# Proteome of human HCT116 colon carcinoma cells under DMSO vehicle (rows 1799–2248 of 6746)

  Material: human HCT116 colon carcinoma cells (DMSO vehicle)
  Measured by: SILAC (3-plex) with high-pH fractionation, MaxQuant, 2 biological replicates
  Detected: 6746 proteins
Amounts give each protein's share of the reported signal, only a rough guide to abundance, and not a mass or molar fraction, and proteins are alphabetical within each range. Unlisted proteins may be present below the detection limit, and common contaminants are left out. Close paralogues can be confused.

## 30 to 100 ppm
  AAAS [Q9NRG9]
  AASDHPPT [Q9NRN7]
  ABCC1 [P33527]
  ABHD11 [Q8NFV4]
  ABRACL [Q9P1F3]
  ACAA1 [P09110]
  ACAD9 [Q9H845]
  ACADSB [P45954]
  ACSF3 [Q4G176]
  ADGRE5 [P48960]
  ADI1 [Q9BV57]
  ADPRS [Q9NX46]
  AFG2A [Q8NB90]
  AHCYL1 [O43865]
  AIFM2 [Q9BRQ8]
  AIP [O00170]
  AKR1B1 [P15121]
  AKR7A2 [O43488]
  ALCAM [Q13740]
  ANAPC1 [Q9H1A4]
  ANAPC7 [Q9UJX3]
  ANKRD17 [H0YM23]
  AP2S1 [P53680]
  ARF5 [P84085]
  ARFGAP2 [G5E9L0]
  ARFIP2 [P53365]
  ARHGEF10 [H0YAN8]
  ARHGEF7 [Q14155]
  ARL1 [P40616]
  ARPC4 [P59998]
  ARPC4-TTLL3 [F8WCF6]
  ARPC5L [Q9BPX5]
  ATAD2 [Q6PL18]
  ATL2 [Q8NHH9]
  ATP13A1 [Q9HD20]
  ATP2B4 [P23634]
  ATP5F1EP2 [Q5VTU8]
  ATP5J2-PTCD1 [G3V325]
  ATP5MG [O75964]
  ATPAF1 [Q5TC12]
  AURKB [Q96GD4]
  BAIAP2L1 [Q9UHR4]
  BIRC6 [Q9NR09]
  BLVRA [P53004]
  BOLA2 [Q9H3K6]
  BPTF [Q12830]
  BTAF1 [O14981]
  C11orf58 [E9PM92]
  C11orf98 [E9PRG8]
  CCDC137 [Q6PK04]
  CCNB1 [P14635]
  CCNT1 [O60563]
  CD109 [Q6YHK3]
  CDC123 [O75794]
  CDC40 [O60508]
  CDH1 [P12830]
  CDK7 [P50613]
  CERS2 [Q96G23]
  CFL2 [Q9Y281]
  CHAMP1 [Q96JM3]
  CHCHD3 [Q9NX63]
  CHD1 [O14646]
  CHMP1A [F8VUA2]
  CHMP5 [Q9NZZ3]
  CHPF [Q8IZ52]
  CHTF18 [E7EXA6]
  CIRBP [Q14011]
  CLASP1 [Q7Z460]
  CLIP1 [P30622]
  CLPB [Q9H078]
  CLPP [Q16740]
  CNBP [P62633]
  COIL [P38432]
  COMT [P21964]
  COPS8 [Q99627]
  COX7A2 [P14406]
  CRNKL1 [Q9BZJ0]
  CSK [P41240]
  CSNK1D [P48730]
  CSTF3 [Q12996]
  CTBP1 [Q13363]
  CTBP2 [P56545]
  CTNNBL1 [Q8WYA6]
  CUL4A [Q13619]
  CWC22 [Q9HCG8]
  CWF19L1 [Q69YN2]
  DARS2 [Q6PI48]
  DAZAP1 [K7EQ55]
  DBNL [Q9UJU6]
  DCK [P27707]
  DCPS [Q96C86]
  DDX49 [Q9Y6V7]
  DDX50 [Q9BQ39]
  DHFR [P00374]
  DHX29 [Q7Z478]
  DHX36 [Q9H2U1]
  DHX37 [Q8IY37]
  DHX38 [Q92620]
  DIABLO [Q9NR28]
  DIP2B [Q9P265]
  DLG1 [Q12959]
  DLGAP5 [Q15398]
  DNAJB4 [Q9UDY4]
  DNAJC13 [O75165]
  DNAJC3 [Q13217]
  DPP9 [Q86TI2]
  DYNC1I2 [Q13409]
  DYNC1LI2 [O43237]
  EARS2 [Q5JPH6]
  ECH1 [Q13011]
  ECI2 [O75521]
  EGFR [P00533]
  EIF2B2 [P49770]
  ELP3 [Q9H9T3]
  ENOPH1 [Q9UHY7]
  ERBIN [Q96RT1]
  ERCC6L [Q2NKX8]
  ERI1 [Q8IV48]
  ERLIN1 [O75477]
  ERLIN2 [O94905]
  EXOSC2 [Q13868]
  EXOSC3 [Q9NQT5]
  EXOSC6 [Q5RKV6]
  EXOSC7 [Q15024]
  F5H0B0
  FAF1 [Q9UNN5]
  FAM50A [Q14320]
  FAM98A [Q8NCA5]
  FASTKD2 [Q9NYY8]
  FAT3 [E9PQ73]
  FBXO22 [Q8NEZ5]
  FERMT1 [Q9BQL6]
  FNTA [P49354]
  GAK [O14976]
  GALE [Q14376]
  GATAD2B [Q8WXI9]
  GCSH [P23434]
  GGCT [O75223]
  GGH [Q92820]
  GIT1 [Q9Y2X7]
  GNA11 [P29992]
  GNAI1 [P63096]
  GNAI3 [P08754]
  GNAS [P63092]
  GOLGA3 [Q08378]
  GPAT3 [Q53EU6]
  GPKOW [Q92917]
  GSTK1 [Q9Y2Q3]
  GTF3C2 [Q8WUA4]
  GTF3C3 [Q9Y5Q9]
  GTF3C5 [Q9Y5Q8]
  GTSF1 [Q8WW33]
  GYG1 [P46976]
  GYS1 [P13807]
  HEBP1 [Q9NRV9]
  HIBCH [Q6NVY1]
  HLTF [Q14527]
  HMBS [F5H345]
  HMGA2 [F5H2U8]
  HN1L [A6NGP5]
  HNRNPLL [C9IYN3]
  HSDL2 [Q6YN16]
  HSPA14 [Q0VDF9]
  HSPBP1 [Q9NZL4]
  IGBP1 [P78318]
  ILK [Q13418]
  ILKAP [Q9H0C8]
  ILVBL [A1L0T0]
  IMP4 [H0Y714]
  IMPDH1 [P20839]
  INTS1 [Q8N201]
  INTS3 [Q68E01]
  ISG15 [P05161]
  IST1 [P53990]
  ITCH [Q96J02]
  ITGB5 [P18084]
  JPT2 [A6NGP5]
  KLC2 [Q9H0B6]
  KPNA6 [O60684]
  KRI1 [Q8N9T8]
  LAMTOR1 [Q6IAA8]
  LARP7 [Q4G0J3]
  LARS2 [Q15031]
  LAS1L [Q9Y4W2]
  LEMD3 [Q9Y2U8]
  LEO1 [Q8WVC0]
  LIN7C [Q9NUP9]
  LPCAT1 [Q8NF37]
  LRRC40 [Q9H9A6]
  LSM14A [Q8ND56]
  LSM2 [Q9Y333]
  LSM3 [P62310]
  LSM8 [O95777]
  LSS [P48449]
  LTV1 [Q96GA3]
  LYN [P07948]
  M6PR [P20645]
  MAD1L1 [Q9Y6D9]
  MAK16 [Q9BXY0]
  MAP1S [Q66K74]
  MAP2K3 [P46734]
  MAP7 [Q14244]
  MAPK14 [Q16539]
  MARCKS [P29966]
  MBD3 [O95983]
  MBNL1 [C9JP00]
  MFAP1 [P55081]
  MIA3 [Q5JRA6]
  MIPEP [Q99797]
  MLF2 [Q15773]
  MOB1B [Q7L9L4]
  MORF4L1 [Q9UBU8]
  MRPL11 [Q9Y3B7]
  MRPL13 [Q9BYD1]
  MRPL19 [P49406]
  MRPL38 [Q96DV4]
  MRPL41 [Q8IXM3]
  MRPL45 [Q9BRJ2]
  MRPL46 [Q9H2W6]
  MRPL49 [Q13405]
  MRPL50 [Q8N5N7]
  MRPS31 [Q92665]
  MSI2 [Q96DH6]
  MTPAP [Q9NVV4]
  MYCBP [Q99417]
  MYO1E [Q12965]
  NAE1 [Q13564]
  NCAPH [Q15003]
  NCOA5 [Q9HCD5]
  NDUFA13 [Q9P0J0]
  NDUFA4 [O00483]
  NDUFAB1 [O14561]
  NDUFAF2 [Q8N183]
  NDUFB9 [Q9Y6M9]
  NDUFV2 [P19404]
  NELFB [Q8WX92]
  NELFE [P18615]
  NENF [Q9UMX5]
  NFKB1 [P19838]
  NGDN [Q8NEJ9]
  NHLRC2 [Q8NBF2]
  NIF3L1 [Q9GZT8]
  NIT2 [Q9NQR4]
  NOA1 [Q8NC60]
  NOL7 [Q9UMY1]
  NPC2 [J3KMY5]
  NRD1 [B1AKJ5]
  NT5C2 [P49902]
  NTMT1 [Q9BV86]
  NUBP2 [Q9Y5Y2]
  NUCB2 [E9PKG6]
  NUP214 [P35658]
  NUP35 [Q8NFH5]
  NUP43 [Q8NFH3]
  OGFOD1 [Q8N543]
  OSBPL3 [Q9H4L5]
  OTUB1 [Q96FW1]
  OXSR1 [O95747]
  P4HA1 [P13674]
  PACSIN2 [Q9UNF0]
  PARN [O95453]
  PARP4 [Q9UKK3]
  PCID2 [Q5JVF3]
  PCM1 [Q15154]
  PCYOX1 [Q9UHG3]
  PDHX [O00330]
  PELO [Q9BRX2]
  PEPD [P12955]
  PFDN5 [Q99471]
  PGRMC2 [O15173]
  PHPT1 [Q9NRX4]
  PIH1D1 [Q9NWS0]
  PITPNA [Q00169]
  PKN2 [Q16513]
  PLAA [Q9Y263]
  PLOD3 [O60568]
  PLPBP [O94903]
  PMM2 [O15305]
  PNO1 [Q9NRX1]
  PNPO [Q9NVS9]
  POGZ [Q7Z3K3]
  POLDIP2 [Q9Y2S7]
  POLE3 [Q9NRF9]
  POLR1G [O15446]
  POLR2C [P19387]
  POLR2E [P19388]
  PPFIBP1 [Q86W92]
  PPIL1 [Q9Y3C6]
  PPIL4 [Q8WUA2]
  PPP1CB [P62140]
  PPP4R2 [Q9NY27]
  PPP6C [O00743]
  PQBP1 [O60828]
  PRIM2 [P49643]
  PRKAR2A [P13861]
  PRKRA [O75569]
  PRORP [O15091]
  PRPS2 [P11908]
  PRPSAP1 [Q14558]
  PRRC1 [Q96M27]
  PSMD9 [J3KN29]
  PSMF1 [Q5QPM7]
  PTBP3 [O95758]
  PTGR1 [Q14914]
  PUS1 [G8JLB3]
  PWP1 [Q13610]
  PYCR2 [Q96C36]
  PYM1 [Q9BRP8]
  QDPR [P09417]
  RAB11FIP1 [Q6WKZ4]
  RAB25 [P57735]
  RAB35 [F5H157]
  RAB3GAP1 [Q15042]
  RAB3GAP2 [Q9H2M9]
  RACGAP1 [Q9H0H5]
  RANBP9 [Q96S59]
  RB1 [P06400]
  RBM15 [Q96T37]
  RBM34 [P42696]
  RBM42 [Q9BTD8]
  RCL1 [Q9Y2P8]
  RDH11 [Q8TC12]
  RER1 [O15258]
  REXO2 [H0YGR4]
  RGS10 [O43665]
  RHEB [Q15382]
  RHOG [P84095]
  RNF2 [Q99496]
  RNMT [O43148]
  RPF1 [Q9H9Y2]
  RPL37 [P61927]
  RPP30 [P78346]
  RPRD1A [Q96P16]
  RPRD1B [Q9NQG5]
  RPRD2 [Q5VT52]
  RPS6KA1 [Q15418]
  RPS6KA3 [P51812]
  RRP15 [Q9Y3B9]
  RSF1 [Q96T23]
  RTCA [O00442]
  S100A4 [P26447]
  SAMHD1 [Q9Y3Z3]
  SAP30BP [Q9UHR5]
  SAR1B [Q9Y6B6]
  SARS2 [M0QWZ7]
  SCAMP3 [O14828]
  SCD5 [Q86SK9]
  SCO1 [J3QL56]
  SCYL1 [Q96KG9]
  SCYL2 [Q6P3W7]
  SDAD1 [Q9NVU7]
  SDF2L1 [Q9HCN8]
  SDF4 [Q9BRK5]
  SEC11A [H0YNG3]
  SEC16A [F1T0I1]
  SEC24A [O95486]
  SEC24B [O95487]
  SEC63 [Q9UGP8]
  SEPHS1 [P49903]
  SERPINB9 [P50453]
  SF3B6 [Q9Y3B4]
  SH3BP1 [Q9Y3L3]
  SH3KBP1 [Q96B97]
  SH3PXD2B [A1X283]
  SHMT1 [P34896]
  SHPK [Q9UHJ6]
  SKIC8 [Q9GZS3]
  SLC25A11 [I3L1P8]
  SLC25A12 [O75746]
  SLC25A22 [Q9H936]
  SLC4A1AP [Q9BWU0]
  SMAD4 [K7EIU8]
  SMARCAD1 [Q9H4L7]
  SMARCB1 [Q12824]
  SMN1 [Q16637]
  SMPD4 [Q9NXE4]
  SNRPG [Q49AN9]
  SNX5 [Q9Y5X3]
  SPAG9 [O60271]
  SPATS2 [Q86XZ4]
  SPCS1 [Q9Y6A9]
  SPCS3 [P61009]
  SQLE [Q14534]
  SQOR [Q9Y6N5]
  SQSTM1 [Q13501]
  SSR1 [P43307]
  STUB1 [Q9UNE7]
  SUN1 [O94901]
  SUPV3L1 [Q8IYB8]
  TACC3 [Q9Y6A5]
  TBCB [Q99426]
  TBK1 [Q9UHD2]
  TCAF1 [Q9Y4C2]
  TELO2 [Q9Y4R8]
  TEX10 [Q9NXF1]
  TFB1M [Q8WVM0]
  TFCP2 [Q12800]
  TFIP11 [Q9UBB9]
  THOC2 [Q8NI27]
  THUMPD1 [Q9NXG2]
  TIGAR [Q9NQ88]
  TIMM13 [Q9Y5L4]
  TIPRL [O75663]
  TJP2 [Q9UDY2]
  TM9SF2 [Q99805]
  TMED7 [Q9Y3B3]
  TMEM214 [Q6NUQ4]
  TMEM33 [P57088]
  TMEM43 [Q9BTV4]
  TMEM70 [Q9BUB7]
  TNKS1BP1 [Q9C0C2]
  TOMM7 [Q9P0U1]
  TOP2B [Q02880]
  TOR1AIP2 [Q8NFQ8]
  TTC4 [O95801]
  TUBB4A [P04350]
  TXLNA [P40222]
  TXLNG [Q9NUQ3]
  TXNDC17 [Q9BRA2]
  UBA3 [Q8TBC4]
  UBAP2 [Q5T6F2]
  UBASH3A [P57075]
  UBE2G2 [P60604]
  UBE2T [Q9NPD8]
  UBE3A [Q05086]
  UBE4B [O95155]
  UBQLN4 [Q9NRR5]
  UBXN1 [E9PRQ7]
  UBXN7 [O94888]
  UCHL3 [P15374]
  UPF2 [Q9HAU5]
  UQCR10 [Q9UDW1]
  URB2 [Q14146]
  UROD [P06132]
  UTP11 [Q9Y3A2]
  UTP25 [Q68CQ4]
  UTP3 [Q9NQZ2]
  VAMP3 [Q15836]
  VAMP8 [Q9BV40]
  VIRMA [Q69YN4]
  VPS29 [Q9UBQ0]
  WDR33 [Q9C0J8]
  WTAP [Q15007]
  XPO7 [Q9UIA9]
  YAP1 [P46937]
  YES1 [P07947]
  ZC3H11A [O75152]
  ZNF326 [Q5BKZ1]
  ZNF622 [Q969S3]
  ZW10 [O43264]